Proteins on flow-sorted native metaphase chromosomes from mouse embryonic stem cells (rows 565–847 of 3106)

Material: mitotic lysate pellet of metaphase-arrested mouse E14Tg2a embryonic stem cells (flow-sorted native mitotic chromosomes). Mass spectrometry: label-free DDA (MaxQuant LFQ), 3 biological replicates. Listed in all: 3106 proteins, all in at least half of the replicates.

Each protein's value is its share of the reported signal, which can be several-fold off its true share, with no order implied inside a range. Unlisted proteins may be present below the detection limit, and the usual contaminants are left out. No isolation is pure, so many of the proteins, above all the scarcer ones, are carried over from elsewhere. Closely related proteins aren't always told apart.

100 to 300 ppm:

| Gene | Description |
| --- | --- |
| Abce1 | ATP-binding cassette sub-family E member 1 |
| Actn1 | Alpha-actinin-1 |
| Adnp2 | Activity-dependent neuroprotector homeobox protein 2 |
| Afdn | Afadin |
| Agrn | Agrin |
| Ahdc1 | Transcription factor Gibbin |
| Aimp2 | Aminoacyl tRNA synthase complex-interacting multifunctional protein 2 |
| Akap12 | A-kinase anchor protein 12 |
| Alpl | Alkaline phosphatase, tissue-nonspecific isozyme |
| Anln | Anillin |
| Anxa2 | Annexin A2 |
| Ass1 | Argininosuccinate synthase |
| Atad2 | ATPase family AAA domain-containing protein 2 |
| Atp2a2 | Sarcoplasmic/endoplasmic reticulum calcium ATPase 2 |
| Atxn2l | Ataxin-2-like protein |
| Brd2 | Bromodomain-containing protein 2 |
| Brd3 | Bromodomain-containing protein 3 |
| C1qbp | Complement component 1 Q subcomponent-binding protein, mitochondrial |
| Calr | Calreticulin |
| Cand1 | Cullin-associated NEDD8-dissociated protein 1 |
| Capza1 | F-actin-capping protein subunit alpha-1 |
| Capzb | F-actin-capping protein subunit beta |
| Ccdc86 | Coiled-coil domain-containing protein 86 |
| Cct7 | T-complex protein 1 subunit eta |
| Cdc20 | Cell division cycle protein 20 homolog |
| Cdca2 | Cell division cycle-associated protein 2 |
| Cfl1 | Cofilin-1 |
| Champ1 | Chromosome alignment-maintaining phosphoprotein 1 |
| Ckap4 | Cytoskeleton-associated protein 4 |
| Clasp2 | CLIP-associating protein 2 |
| Clta | Clathrin light chain A |
| Cnot1 | CCR4-NOT transcription complex subunit 1 |
| Copa | Coatomer subunit alpha |
| Csnk2a1 | Casein kinase II subunit alpha |
| Cubn | Cubilin |
| Cwc22 | Pre-mRNA-splicing factor CWC22 homolog |
| Ddx10 | Probable ATP-dependent RNA helicase DDX10 |
| Ddx39a | ATP-dependent RNA helicase DDX39A |
| Ddx51 | ATP-dependent RNA helicase DDX51 |
| Ddx54 | ATP-dependent RNA helicase DDX54 |
| Dhx15 | ATP-dependent RNA helicase DHX15 |
| Eef1b | Elongation factor 1-beta |
| Eef1d | Elongation factor 1-delta |
| Ehd1 | EH domain-containing protein 1 |
| Eif3c | Eukaryotic translation initiation factor 3 subunit C |
| Eif3l | Eukaryotic translation initiation factor 3 subunit L |
| Eif4a3 | Eukaryotic initiation factor 4A-III |
| Eif5a | Eukaryotic translation initiation factor 5A-1 |
| Esrrb | Steroid hormone receptor ERR2 |
| Fxr2 | RNA-binding protein FXR2 |
| G3bp1 | Ras GTPase-activating protein-binding protein 1 |
| Gart | Trifunctional purine biosynthetic protein adenosine-3 |
| Gemin5 | Gem-associated protein 5 |
| Glud1 | Glutamate dehydrogenase 1, mitochondrial |
| Grb10 | Growth factor receptor-bound protein 10 |
| H2bu2/H2bc26 | H2B.U histone 2 |
| Hadha | Trifunctional enzyme subunit alpha, mitochondrial |
| Hira | Protein HIRA |
| Hist2h2aa1/H2ac20 | Histone H2A type 2-A |
| Hnrnpa0 | Heterogeneous nuclear ribonucleoprotein A0 |
| Hnrnpa1 | Heterogeneous nuclear ribonucleoprotein A1 |
| Hnrnpa3 | Heterogeneous nuclear ribonucleoprotein A3 |
| Hnrnpd | Heterogeneous nuclear ribonucleoprotein D0 |
| Hspa4 | Heat shock 70 kDa protein 4 |
| Ing5 | Inhibitor of growth protein 5 |
| Ino80 | Chromatin-remodeling ATPase INO80 |
| Iqgap1 | Ras GTPase-activating-like protein IQGAP1 |
| Jund | Transcription factor JunD |
| Kdm2a | Lysine-specific demethylase 2A |
| Kdm5b | Lysine-specific demethylase 5B |
| Kif18b | Kinesin-like protein KIF18B |
| Knop1 | Lysine-rich nucleolar protein 1 |
| Lama5 | Laminin subunit alpha-5 |
| Lire1 | LINE-1 retrotransposable element ORF1 protein |
| Lrpprc | Leucine-rich PPR motif-containing protein, mitochondrial |
| Luzp1 | Leucine zipper protein 1 |
| Mafg | Transcription factor MafG |
| Mta3 | Metastasis-associated protein MTA3 |
| Mtcl1 | Microtubule cross-linking factor 1 |
| Mtrex | Exosome RNA helicase MTR4 |
| Myef2 | Myelin expression factor 2 |
| Nasp | Nuclear autoantigenic sperm protein |
| Ncapd3 | Condensin-2 complex subunit D3 |
| Ncapg2 | Condensin-2 complex subunit G2 |
| Nedd4 | E3 ubiquitin-protein ligase NEDD4 |
| Nfrkb | Nuclear factor related to kappa-B-binding protein |
| Nob1 | RNA-binding protein NOB1 |
| Noc3l | Nucleolar complex protein 3 homolog |
| Nup160 | Nuclear pore complex protein Nup160 |
| Nup93 | Nuclear pore complex protein Nup93 |
| Nup98 | Nuclear pore complex protein Nup98-Nup96 |
| Orc5 | Origin recognition complex subunit 5 |
| Otud4 | OTU domain-containing protein 4 |
| Pdia3 | Protein disulfide-isomerase A3 |
| Pds5b | Sister chromatid cohesion protein PDS5 homolog B |
| Pfn1 | Profilin-1 |
| Pgam1 | Phosphoglycerate mutase 1 |
| Pgk1 | Phosphoglycerate kinase 1 |
| Phb2 | Prohibitin-2 |
| Pkp4 | Plakophilin-4 |
| Plekha7 | Pleckstrin homology domain-containing family A member 7 |
| Plk1 | Serine/threonine-protein kinase PLK1 |
| Pmf1 | Polyamine-modulated factor 1 |
| Pno1 | RNA-binding protein PNO1 |
| Polr2a | DNA-directed RNA polymerase II subunit RPB1 |
| Pphln1 | Periphilin-1 |
| Ppia | Peptidyl-prolyl cis-trans isomerase A |
| Ppp2r1a | Serine/threonine-protein phosphatase 2A 65 kDa regulatory subunit A alpha isoform |
| Prpf4 | U4/U6 small nuclear ribonucleoprotein Prp4 |
| Psmc4 | 26S proteasome regulatory subunit 6B |
| Psmc6 | 26S proteasome regulatory subunit 10B |
| Psmd2 | 26S proteasome non-ATPase regulatory subunit 2 |
| Ptbp1 | Polypyrimidine tract-binding protein 1 |
| Qars1 | Glutamine--tRNA ligase |
| Rad50 | DNA repair protein RAD50 |
| Rai14 | Ankycorbin |
| Rangap1 | Ran GTPase-activating protein 1 |
| Rbm8a | RNA-binding protein 8A |
| Rfc2 | Replication factor C subunit 2 |
| Rnf2 | E3 ubiquitin-protein ligase RING2 |
| Rpa1 | Replication protein A 70 kDa DNA-binding subunit |
| Rpl22l1 | Ribosomal protein eL22-like 1 |
| Rpl32 | Large ribosomal subunit protein eL32 |
| Rps19bp1 | Active regulator of SIRT1 |
| Rps29 | Small ribosomal subunit protein uS14 |
| Rsl24d1 | Probable ribosome biogenesis protein RLP24 |
| Rtcb | RNA-splicing ligase RtcB homolog |
| Sart1 | U4/U6.U5 tri-snRNP-associated protein 1 |
| Sf3a1 | Splicing factor 3A subunit 1 |
| Sf3b3 | Splicing factor 3B subunit 3 |
| Sfn | 14-3-3 protein sigma |
| Sfpq | Splicing factor, proline- and glutamine-rich |
| Slc25a13 | Electrogenic aspartate/glutamate antiporter SLC25A13, mitochondrial |
| Slc2a3 | Solute carrier family 2, facilitated glucose transporter member 3 |
| Smarcb1 | SWI/SNF-related matrix-associated actin-dependent regulator of chromatin subfamily B member 1 |
| Smchd1 | Structural maintenance of chromosomes flexible hinge domain-containing protein 1 |
| Snd1 | Staphylococcal nuclease domain-containing protein 1 |
| Snrnp70 | U1 small nuclear ribonucleoprotein 70 kDa |
| Snrpd2 | Small nuclear ribonucleoprotein Sm D2 |
| Srbd1 | S1 RNA-binding domain-containing protein 1 |
| Srsf10 | Serine/arginine-rich splicing factor 10 |
| Ssbp1 | Single-stranded DNA-binding protein, mitochondrial |
| Tardbp | TAR DNA-binding protein 43 |
| Timm50 | Mitochondrial import inner membrane translocase subunit TIM50 |
| Tmod3 | Tropomodulin-3 |
| Tpm3 | Tropomyosin alpha-3 chain |
| Trap1 | Heat shock protein 75 kDa, mitochondrial |
| Tubb6 | Tubulin beta-6 chain |
| Tubg1/Tubg2 | Tubulin gamma-1 chain |
| Uba1 | Ubiquitin-like modifier-activating enzyme 1 |
| Uba2 | SUMO-activating enzyme subunit 2 |
| Usp7 | Ubiquitin carboxyl-terminal hydrolase 7 |
| Utp11 | Probable U3 small nucleolar RNA-associated protein 11 |
| Vars1 | Valine--tRNA ligase |
| Vcp | Transitional endoplasmic reticulum ATPase |
| Vdac2 | Non-selective voltage-gated ion channel VDAC2 |
| Wiz | Protein Wiz |
| Xpo1 | Exportin-1 |
| Xrcc5 | X-ray repair cross-complementing protein 5 |
| Xrcc6 | X-ray repair cross-complementing protein 6 |
| Ybx3 | Y-box-binding protein 3 |
| Ythdf2 | YTH domain-containing family protein 2 |
| Ywhab | 14-3-3 protein beta/alpha |
| Ywhah | 14-3-3 protein eta |
| Yy1 | Transcriptional repressor protein YY1 |
| Znf281 | Zinc finger protein 281 |
| Znf431 | Zinc finger protein 431 |
| Znf532 | Zinc finger protein 532 |
| Znf638 | Zinc finger protein 638 |
| Zscan10 | Zinc finger and SCAN domain-containing protein 10 |

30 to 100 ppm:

| Gene name | Name |
| --- | --- |
| Aars1 | Alanine--tRNA ligase, cytoplasmic |
| Acadm | Medium-chain specific acyl-CoA dehydrogenase, mitochondrial |
| Actr5 | Actin-related protein 5 |
| Aimp1 | Aminoacyl tRNA synthase complex-interacting multifunctional protein 1 |
| Ajuba | LIM domain-containing protein ajuba |
| Akap8 | A-kinase anchor protein 8 |
| Aldh2 | Aldehyde dehydrogenase, mitochondrial |
| Arglu1 | Arginine and glutamate-rich protein 1 |
| Arid5b | AT-rich interactive domain-containing protein 5B |
| Atad5 | ATPase family AAA domain-containing protein 5 |
| Atf7 | Cyclic AMP-dependent transcription factor ATF-7 |
| Atp5f1c | ATP synthase F(1) complex subunit gamma, mitochondrial |
| Atp5mj | ATP synthase F(0) complex subunit j, mitochondrial |
| Atxn10 | Ataxin-10 |
| Bcas2 | Pre-mRNA-splicing factor SPF27 |
| Bod1l | Biorientation of chromosomes in cell division protein 1-like 1 |
| Brwd3 | Bromodomain and WD repeat-containing protein 3 |
| Cacybp | Calcyclin-binding protein |
| Cdyl2 | Chromodomain Y-like protein 2 |
| Cecr2 | Chromatin remodeling regulator CECR2 |
| Cep131 | Centrosomal protein of 131 kDa |
| Cep55 | Centrosomal protein of 55 kDa |
| Cherp | Calcium homeostasis endoplasmic reticulum protein |
| Cobl | Protein cordon-bleu |
| Csde1 | Cold shock domain-containing protein E1 |
| Ctcf | Transcriptional repressor CTCF |
| Cwf19l2 | CWF19-like protein 2 |
| Ddx17 | Probable ATP-dependent RNA helicase DDX17 |
| Ddx24 | ATP-dependent RNA helicase DDX24 |
| Ddx52 | Probable ATP-dependent RNA helicase DDX52 |
| Dido1 | Death-inducer obliterator 1 |
| Dimt1 | Dimethyladenosine transferase |
| Dmap1 | DNA methyltransferase 1-associated protein 1 |
| Dynll1 | Dynein light chain 1, cytoplasmic |
| Eef1e1 | Eukaryotic translation elongation factor 1 epsilon-1 |
| Eif2s1 | Eukaryotic translation initiation factor 2 subunit 1 |
| Eif3b | Eukaryotic translation initiation factor 3 subunit B |
| Elp3 | Elongator complex protein 3 |
| Espl1 | Separin |
| Exoc4 | Exocyst complex component 4 |
| Exosc10 | Exosome complex component 10 |
| Gprasp1 | G-protein coupled receptor-associated sorting protein 1 |
| Grwd1 | Glutamate-rich WD repeat-containing protein 1 |
| Hk2 | Hexokinase-2 |
| Hmgb1 | High mobility group protein B1 |
| Hmgn2 | Non-histone chromosomal protein HMG-17 |
| Hnrnpul1 | Heterogeneous nuclear ribonucleoprotein U-like protein 1 |
| Hnrnpul2 | Heterogeneous nuclear ribonucleoprotein U-like protein 2 |
| Idh3a | Isocitrate dehydrogenase [NAD] subunit alpha, mitochondrial |
| Ilf2 | Interleukin enhancer-binding factor 2 |
| Kat6b | Histone acetyltransferase KAT6B |
| Kdm1a | Lysine-specific histone demethylase 1A |
| Kif14 | Kinesin-like protein KIF14 |
| Ldha | L-lactate dehydrogenase A chain |
| Luc7l3 | Luc7-like protein 3 |
| Map4 | Microtubule-associated protein 4 |
| Mcm4 | DNA replication licensing factor MCM4 |
| Mcm6 | DNA replication licensing factor MCM6 |
| Mcm7 | DNA replication licensing factor MCM7 |
| Mdc1 | Mediator of DNA damage checkpoint protein 1 |
| Meaf6 | Chromatin modification-related protein MEAF6 |
| Mecp2 | Methyl-CpG-binding protein 2 |
| Mprip | Myosin phosphatase Rho-interacting protein |
| Mthfd1l | Monofunctional C1-tetrahydrofolate synthase, mitochondrial |
| Myh14 | Myosin-14 |
| Ncaph2 | Condensin-2 complex subunit H2 |
| Nol7 | U3 small nucleolar RNA-associated protein NOL7 |
| Nono | Non-POU domain-containing octamer-binding protein |
| Nop53 | Ribosome biogenesis protein NOP53 |
| Nusap1 | Nucleolar and spindle-associated protein 1 |
| Paics | Bifunctional phosphoribosylaminoimidazole carboxylase/phosphoribosylaminoimidazole succinocarboxamide synthetase |
| Pcbp2 | Poly(rC)-binding protein 2 |
| Pds5a | Sister chromatid cohesion protein PDS5 homolog A |
| Prep | Prolyl endopeptidase |
| Prpf3 | U4/U6 small nuclear ribonucleoprotein Prp3 |
| Prrc2a | Protein PRRC2A |
| Psmc1 | 26S proteasome regulatory subunit 4 |
| Psmc2 | 26S proteasome regulatory subunit 7 |
| Psmc3 | 26S proteasome regulatory subunit 6A |
| Psmc5 | 26S proteasome regulatory subunit 8 |
| Psmd11 | 26S proteasome non-ATPase regulatory subunit 11 |
| Pwp1 | Periodic tryptophan protein 1 homolog |
| Q9D937 | Uncharacterized protein C11orf98 homolog |
| Rack1 | Small ribosomal subunit protein RACK1 |
| Rap1b | Ras-related protein Rap-1b |
| Rcn3 | Reticulocalbin-3 |
| Riok1 | Serine/threonine-protein kinase RIO1 |
| Rnps1 | RNA-binding protein with serine-rich domain 1 |
| Rpa2 | Replication protein A 32 kDa subunit |
| Rpa3 | Replication protein A 14 kDa subunit |
| Rpl38 | Large ribosomal subunit protein eL38 |
| Rpn2 | Dolichyl-diphosphooligosaccharide--protein glycosyltransferase subunit 2 |
| Rpp25 | Ribonuclease P protein subunit p25 |
| Rrp15 | RRP15-like protein |
| Samm50 | Sorting and assembly machinery component 50 homolog |
| Sdad1 | Protein SDA1 homolog |
| Setx | Probable helicase senataxin |
| Sf3a3 | Splicing factor 3A subunit 3 |
| Slc16a1 | Monocarboxylate transporter 1 |
| Srpk1 | SRSF protein kinase 1 |
| Sun1 | SUN domain-containing protein 1 |
| Tecr | Very-long-chain enoyl-CoA reductase |
| Tfeb | Transcription factor EB |
| Ticrr | Treslin |
| Tln1 | Talin-1 |
| Tpt1 | Translationally-controlled tumor protein |
| Trim27 | Zinc finger protein RFP |
| Tuba4a | Tubulin alpha-4A chain |
| Tubgcp2 | Gamma-tubulin complex component 2 |
| Ubr5 | E3 ubiquitin-protein ligase UBR5 |
| Uchl5 | Ubiquitin carboxyl-terminal hydrolase isozyme L5 |
| Vdac3 | Non-selective voltage-gated ion channel VDAC3 |
| Xrn2 | 5'-3' exoribonuclease 2 |